## bifunctional 3-phosphoadenosine 5-phosphosulfate synthase 2 isoform X3 (XP_020928764) in Sus scrofa

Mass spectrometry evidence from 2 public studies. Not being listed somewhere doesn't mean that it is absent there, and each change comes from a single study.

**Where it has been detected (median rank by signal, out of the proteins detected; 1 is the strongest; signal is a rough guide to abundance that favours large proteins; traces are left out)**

- adenohypophysis [rank 760 of 2600 (1 study)]
- liver [rank 990 of 1500 (1 study)]

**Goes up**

- adenohypophysis of 6-month-old pigs | GHR knockout vs wild type | 1.6× (n=4)